Title: DAG1 Dystroglycan 1 in Homo sapiens [Q14118] (entries 1 to 237 of 950)

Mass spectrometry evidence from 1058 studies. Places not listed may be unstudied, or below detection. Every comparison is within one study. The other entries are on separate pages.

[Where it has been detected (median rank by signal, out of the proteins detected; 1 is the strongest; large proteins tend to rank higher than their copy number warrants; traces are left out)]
  amniotic fluid	no. 88 of 1700 (2 studies, 62 to 110)
  sweat	no. 130 of 920 (2 studies, 120 to 130)
  muscle-tendon tissue	no. 250 of 3000 (1 study)
  interventricular septum	no. 350 of 5400 (1 study)
  trigeminal ganglion	no. 230 of 2300 (1 study)
  cerebrospinal fluid	no. 130 of 720 (32 studies, middle half 110 to 170)
  vestibular schwannoma	no. 130 of 530 (1 study)
  inner limiting membrane	no. 140 of 670 (1 study)
  midbrain organoids	no. 520 of 6300 (1 study)
  epiretinal membrane	no. 230 of 1200 (1 study)
  right atrium	no. 500 of 5200 (2 studies, 470 to 520)
  BeWo b30 cells	no. 450 of 4000 (1 study)
  induced hepatocytes	no. 570 of 5900 (1 study)
  left ventricle	no. 540 of 5000 (5 studies, 440 to 610)
  aqueous humor	no. 220 of 780 (5 studies, 180 to 310)
  thoracic aorta	no. 660 of 6800 (1 study)
  vitreous humor	no. 210 of 640 (3 studies, 180 to 240)
  left atrium	no. 620 of 5300 (1 study)
  right atrial appendage	no. 540 of 3900 (1 study)
  tear fluid and conjunctival cells	no. 300 of 1100 (1 study)
  breast milk	no. 200 of 460 (1 study)
  inner annulus fibrosus	no. 300 of 970 (1 study)
  urine	no. 340 of 1300 (10 studies, middle half 290 to 500)
  femoral artery	no. 580 of 3600 (1 study)
  ACH-3P cells	no. 500 of 2600 (1 study)
  left atrial appendage	no. 460 of 2200 (1 study)
  RD cells (Homo sapiens with Enterovirus A71)	no. 510 of 2600 (1 study)
  nucleus pulposus	no. 300 of 830 (1 study)
  glomeruli	no. 650 of 3800 (2 studies, 560 to 740)
  iris	no. 570 of 2800 (1 study)
  coronary artery	no. 330 of 880 (1 study)
  synovial membrane	no. 940 of 7000 (1 study)
  left ventricle myocardium	no. 600 of 2700 (3 studies, 310 to 770)
  glomerulus	no. 500 of 1800 (5 studies, 400 to 1000)
  nasal secretions	no. 440 of 1400 (1 study)
  ARPE-19 cells	no. 1100 of 8300 (1 study)
  motor cortex	no. 660 of 3000 (1 study)
  mammary xenograft tumor (Homo sapiens with Mus musculus)	no. 1100 of 8100 (1 study)
  sural nerve	no. 390 of 920 (1 study)
  myocardium	no. 690 of 2800 (1 study)
  heart	no. 690 of 2800 (5 studies, 410 to 900)
  tear fluid	no. 690 of 2700 (6 studies, 270 to 1900)
  skeletal muscle fibers	no. 620 of 2200 (7 studies, 410 to 720)
  infrarenal aorta	no. 650 of 2300 (1 study)
  umbilical artery	no. 310 of 500 (1 study)
  iPSC-derived retinal pigment epithelium	no. 1200 of 7600 (1 study)
  NP/inner annulus fibrosus	no. 440 of 990 (1 study)
  valve interstitial cells	no. 1200 of 7600 (1 study)
  heart left ventricle	no. 940 of 4300 (4 studies, 330 to 1500)
  occipital artery	no. 940 of 4200 (1 study)
  peripheral nerve	no. 310 of 450 (1 study)
  pheochromocytoma cells	no. 880 of 3600 (1 study)
  blood plasma	no. 440 of 880 (6 studies, 410 to 620)
  subcutaneous adipose tissue	no. 830 of 3100 (4 studies, 440 to 1200)
  trophectoderm-like cells	no. 1400 of 8600 (1 study)
  SNU-387 cells	no. 1200 of 6300 (2 studies, 400 to 2000)
  urinary bladder	no. 1000 of 4600 (1 study)
  craniopharyngioma	no. 920 of 3600 (1 study)
  LX-2 cells	no. 1300 of 7300 (2 studies, 770 to 1900)
  hESC-derived organoids	no. 1300 of 7200 (1 study)
  neuroblastoma cells	no. 440 of 800 (1 study)
  mammary epithelial and breast cancer cell lines	no. 1000 of 4300 (1 study)
  SCaBER cells	no. 1100 of 5400 (1 study)
  exocrine pancreas parenchyma	no. 1200 of 5900 (1 study)
  saliva	no. 450 of 820 (1 study)
  ERα-CALUX cells	no. 1100 of 4700 (1 study)
  type 2 skeletal muscle fibers	no. 690 of 1900 (1 study)
  follicular fluid	no. 500 of 980 (1 study)
  colon submucosa/wall	no. 880 of 3000 (1 study)
  cultured adipocytes	no. 1200 of 6000 (1 study)
  cancer-associated fibroblasts	no. 1300 of 6400 (1 study)
  intestine	no. 760 of 2200 (1 study)
  placental villi	no. 930 of 3200 (1 study)
  BT-20 cells	no. 1500 of 8100 (1 study)
  soleus muscle	no. 1100 of 4700 (2 studies, 890 to 1400)
  sputum	no. 730 of 1900 (2 studies, 700 to 750)
  skeletal muscle	no. 760 of 2100 (17 studies, middle half 580 to 900)
  Huh7 cells (Homo sapiens with SARS coronavirus)	no. 1300 of 6500 (1 study)
  placental villi (Homo sapiens with Zika virus)	no. 960 of 3200 (1 study)
  temporal artery	no. 1100 of 4200 (1 study)
  pancreatic tumor	no. 1600 of 8200 (2 studies, 1200 to 1900)
  pancreatic β-like cell spheroids	no. 850 of 2400 (1 study)
  iPSC-derived myoblasts	no. 1400 of 5700 (1 study)
  MEL202 R625G-DEG cells	no. 1600 of 7900 (1 study)
  blood platelets	no. 1000 of 3200 (3 studies, 890 to 1400)
  GP2d cells	no. 1400 of 6200 (1 study)
  U251 cells	no. 1400 of 5400 (3 studies, 1200 to 4600)
  differentiated neural progenitor cells	no. 1400 of 5900 (1 study)
  RH36 cells	no. 1200 of 4300 (1 study)
  skull bone marrow	no. 1200 of 4300 (1 study)
  trophoblast stem cells	no. 1400 of 5200 (2 studies, 1200 to 1600)
  D283 Med cells	no. 1900 of 9600 (1 study)
  iPSC-derived cardiac cells	no. 1600 of 6800 (1 study)
  stem cell-derived cerebral organoids	no. 1400 of 5600 (1 study)
  HFE145 cells	no. 940 of 2400 (1 study)
  alveolar type 2 epithelial cells	no. 980 of 2600 (1 study)
  type 1 skeletal muscle fibers	no. 840 of 1900 (1 study)
  Kasumi-1 cells	no. 1300 of 4500 (1 study)
  LNCaP AI cells	no. 1600 of 6700 (1 study)
  HepG2 cells	no. 1600 of 6700 (17 studies, middle half 1300 to 2300)
  OMM2.3 cells	no. 1100 of 3300 (1 study)
  hepatic progenitor cells	no. 1100 of 3400 (1 study)
  stem cell-derived islets	no. 1300 of 4700 (1 study)
  right ventricle myocardium	no. 1000 of 2600 (1 study)
  iPSC-derived astrocytes (Homo sapiens with JC polyomavirus)	no. 1700 of 7600 (1 study)
  olfactory mucosa	no. 1200 of 3300 (1 study)
  semen	no. 710 of 1300 (2 studies, 200 to 1200)
  platelets	no. 1200 of 3300 (6 studies, 870 to 1700)
  cardiac organoids	no. 1500 of 5200 (2 studies, 1300 to 1600)
  fibroblasts	no. 1700 of 7000 (4 studies, 1000 to 3500)
  gastric cancer cell lines	no. 1800 of 7500 (1 study)
  mitral valve	no. 1100 of 3000 (1 study)
  visceral adipose tissue	no. 970 of 2300 (3 studies, 820 to 1000)
  outer annulus fibrosus	no. 800 of 1500 (1 study)
  iPSC-derived cardiomyocytes	no. 1400 of 4600 (6 studies, 610 to 1800)
  N/TERT-1 keratinocytes	no. 1700 of 6900 (1 study)
  blood	no. 640 of 950 (1 study)
  carotid atherosclerotic plaque	no. 1100 of 3000 (2 studies, 1100 to 1200)
  meninges	no. 1100 of 2800 (2 studies, 970 to 1200)
  HFFF-TERT fibroblasts (Homo sapiens with human cytomegalovirus)	no. 1600 of 5800 (1 study)
  1BR3-hTERT cells	no. 1800 of 7400 (1 study)
  Huh7 cells (Homo sapiens with Severe acute respiratory syndrome coronavirus 2)	no. 1600 of 5900 (2 studies, 1200 to 2000)
  dermal fibroblasts	no. 1600 of 5700 (7 studies, 620 to 3100)
  cerebral organoids	no. 1600 of 6100 (7 studies, 830 to 2200)
  brain organoids (Homo sapiens with Oropouche virus)	no. 1500 of 5200 (1 study)
  OVCAR-8 cells	no. 1700 of 6300 (2 studies, 1300 to 2100)
  Huh7 cells	no. 1800 of 7400 (9 studies, middle half 1300 to 2400)
  metastatic pancreatic ductal adenocarcinoma tumor	no. 1800 of 7000 (1 study)
  pericytes (Homo sapiens with Severe acute respiratory syndrome coronavirus 2)	no. 1800 of 6500 (1 study)
  HFF-1 cells	no. 1600 of 5400 (3 studies, 1600 to 1900)
  hippocampal graft (Homo sapiens with Mus musculus)	no. 1900 of 7600 (1 study)
  astrocytes (Homo sapiens with Human immunodeficiency virus 1 with Severe acute respiratory syndrome coronavirus 2)	no. 1600 of 5600 (1 study)
  KM12L4a cells	no. 1700 of 5600 (1 study)
  fibroblasts (Homo sapiens with Murine respirovirus)	no. 1900 of 7300 (1 study)
  CD4+CCR6+ T cells	no. 1600 of 5000 (1 study)
  coronary artery smooth muscle cells	no. 1300 of 3600 (2 studies, 1200 to 1400)
  Mast97 cells	no. 2100 of 8700 (1 study)
  colorectal cancer organoids	no. 1800 of 6200 (3 studies, 1300 to 3300)
  LM2 cells	no. 1900 of 7400 (1 study)
  stem cell-derived cardiomyocyte aggregates	no. 1400 of 4000 (1 study)
  hTERT-BJ-5ta fibroblasts	no. 1100 of 2300 (1 study)
  induced neurons	no. 2000 of 8100 (2 studies, 1500 to 2500)
  naive pluripotent stem cells	no. 1500 of 4300 (1 study)
  PC-3 cells	no. 1800 of 6600 (8 studies, middle half 1300 to 3500)
  granulosa cells	no. 1400 of 4000 (2 studies, 1400 to 1500)
  prefrontal cortex	no. 2100 of 8500 (1 study)
  NCI-H1568 cells	no. 1900 of 7200 (1 study)
  pancreatic islets	no. 1600 of 4700 (3 studies, 1400 to 2200)
  pancreatic stroma	no. 1700 of 5300 (1 study)
  umbilical vein endothelial cells	no. 1800 of 6200 (2 studies, 1400 to 2200)
  glioma stem cells	no. 1900 of 7000 (3 studies, 1800 to 2100)
  EA.hy926 cells	no. 2100 of 7900 (2 studies, 1400 to 2800)
  JSQ-3 cells	no. 1300 of 3300 (1 study)
  hepatocyte-like cells	no. 1300 of 3300 (1 study)
  RD cells	no. 2000 of 7700 (2 studies, 2000 to 2100)
  drain fluid	no. 800 of 1100 (1 study)
  SK-BR-3 cells	no. 1800 of 5600 (3 studies, 970 to 3100)
  placenta barrier model	no. 2000 of 7000 (1 study)
  OVCAR-3 cells	no. 2200 of 8700 (2 studies, 1700 to 2700)
  astrocytes (Homo sapiens with Severe acute respiratory syndrome coronavirus 2)	no. 1800 of 5600 (1 study)
  proximal tubular epithelial cells	no. 1900 of 6400 (1 study)
  MFM223 and MDA-MB-231 cells	no. 2000 of 6900 (1 study)
  Flp-In T-REx 293 cells	no. 2200 of 8300 (1 study)
  astrocytes	no. 1500 of 4000 (2 studies, 1300 to 1800)
  pericytes (Homo sapiens with Human immunodeficiency virus 1 with Severe acute respiratory syndrome coronavirus 2)	no. 1900 of 6500 (1 study)
  HFF-1 cells (Homo sapiens with Human betaherpesvirus 5)	no. 1700 of 5100 (1 study)
  colon	no. 1600 of 4300 (7 studies, 900 to 2500)
  kidney cortex	no. 1900 of 6200 (1 study)
  NT2 cells	no. 1900 of 6100 (2 studies, 1300 to 2500)
  BJ fibroblasts	no. 1200 of 2500 (1 study)
  carotid artery	no. 1100 of 2200 (1 study)
  exocrine pancreas	no. 1900 of 5800 (2 studies, 1100 to 2600)
  pluripotent stem cells	no. 1800 of 5600 (1 study)
  JJN-3 cells	no. 2300 of 8400 (1 study)
  bile duct	no. 1700 of 4600 (1 study)
  kidney organoids	no. 1500 of 3800 (2 studies, 1200 to 1900)
  SCC61 cells	no. 1400 of 3300 (1 study)
  dorsolateral prefrontal cortex	no. 1300 of 2800 (1 study)
  WM239A cells	no. 2100 of 7200 (1 study)
  anterior lens capsule	no. 1800 of 5500 (1 study)
  A1847 cells	no. 1700 of 4400 (1 study)
  SaOS-2 cells	no. 2100 of 7000 (1 study)
  HepAD38 cells	no. 1700 of 4400 (1 study)
  LNCaP cells	no. 2000 of 6100 (6 studies, 1200 to 4300)
  A375R cells	no. 1900 of 5600 (1 study)
  Ishikawa cells	no. 2100 of 6800 (1 study)
  kidney tubulointerstitium	no. 2100 of 6800 (1 study)
  gastric tumor stroma	no. 1000 of 1500 (1 study)
  thyroid	no. 1100 of 1900 (1 study)
  HCT-15 cells	no. 2000 of 5900 (2 studies, 790 to 3100)
  RPE1 cells	no. 1600 of 3800 (2 studies, 1300 to 1900)
  cerebral cortex	no. 1900 of 5500 (4 studies, 1400 to 2100)
  HFFF-TERT fibroblasts	no. 2100 of 6900 (2 studies, 1700 to 2600)
  colon organoids	no. 1900 of 5400 (2 studies, 1200 to 2500)
  olfactory bulb	no. 1400 of 3000 (2 studies, 1400 to 1500)
  Calu-3 cells	no. 2200 of 7400 (2 studies, 2100 to 2400)
  A2780 cells	no. 2200 of 7300 (3 studies, 990 to 3000)
  mesangial cells	no. 2100 of 6800 (1 study)
  SK-MEL-28 cells	no. 2700 of 11000 (1 study)
  HFFF-TERT fibroblasts (Homo sapiens with Vaccinia virus)	no. 2200 of 6900 (2 studies, 1800 to 2500)
  Ewing sarcoma cells	no. 2200 of 7300 (1 study)
  breast	no. 2000 of 5900 (3 studies, 1700 to 3900)
  T47D cells	no. 2000 of 5600 (5 studies, 1600 to 4000)
  brain	no. 1900 of 5100 (3 studies, 1400 to 2800)
  MAST109 cells	no. 2500 of 8700 (1 study)
  surgical drain fluid	no. 1100 of 1700 (1 study)
  A549-ACE2 cells (Homo sapiens with Severe acute respiratory syndrome-related coronavirus)	no. 2000 of 5700 (1 study)
  synovial fibroblasts	no. 1700 of 4100 (2 studies, 790 to 2600)
  pluripotent stem cell-derived neurons	no. 1700 of 4100 (1 study)
  Merkel cell carcinoma xenograft tumor (Homo sapiens with Mus musculus)	no. 2800 of 11000 (1 study)
  UPMM3 cells	no. 1500 of 3200 (1 study)
  U2OS cells	no. 2000 of 5400 (15 studies, middle half 1600 to 2400)
  meningioma	no. 1200 of 2100 (1 study)
  bronchoalveolar lavage fluid	no. 1200 of 2000 (3 studies, 410 to 2400)
  thyroid gland	no. 1700 of 4100 (2 studies, 1700 to 1800)
  mural thrombus	no. 1100 of 1700 (1 study)
  OE19 cells	no. 1500 of 3200 (1 study)
  retinal pigment epithelium	no. 2300 of 7100 (1 study)
  HLE-B3 cells	no. 1800 of 4600 (1 study)
  aortic valve	no. 1700 of 3800 (1 study)
  Caco-2 cells (Homo sapiens with Severe acute respiratory syndrome coronavirus 2)	no. 2200 of 6100 (2 studies, 1600 to 2700)
  hTERT RPE-1 cells	no. 2300 of 7100 (3 studies, 980 to 2400)
  cancer cell lines	no. 2300 of 6900 (2 studies, 1700 to 2900)
  BT12 cells	no. 1300 of 2400 (1 study)
  organotypic epidermis	no. 2300 of 6700 (1 study)
  OV231 cells	no. 2400 of 7200 (1 study)
  glioblastoma stem cells	no. 1400 of 2500 (1 study)
  pericytes	no. 2200 of 6500 (1 study)
  skin fibroblasts	no. 1800 of 4100 (4 studies, 1400 to 2300)
  hepatocytes	no. 2000 of 5200 (2 studies, 1800 to 2200)
  induced pluripotent stem cells	no. 2400 of 7300 (15 studies, middle half 1500 to 2800)
  cardiac endothelial cells	no. 2600 of 8400 (1 study)
  colon mucosa	no. 1700 of 3700 (4 studies, 1600 to 2200)
  TIG-3 cells	no. 2300 of 6700 (1 study)
  KYSE-270 cells	no. 2600 of 8300 (1 study)
  enteroids	no. 2200 of 6300 (1 study)
  C-28/I2 cells	no. 1700 of 3800 (1 study)